CTHT_0004610 Actin-related protein 3, Chaetomium thermophilum

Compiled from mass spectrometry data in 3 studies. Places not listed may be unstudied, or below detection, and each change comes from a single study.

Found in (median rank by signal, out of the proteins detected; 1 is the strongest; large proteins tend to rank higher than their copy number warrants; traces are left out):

- mycelium: rank 600 of 3700 (1 study)
- cultured cells: rank 1100 of 5000 (1 study)

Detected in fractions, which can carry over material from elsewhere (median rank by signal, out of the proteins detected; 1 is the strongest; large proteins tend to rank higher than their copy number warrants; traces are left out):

- cultured cells, high-molecular-weight SEC fractions: rank 460 of 3000 (1 study)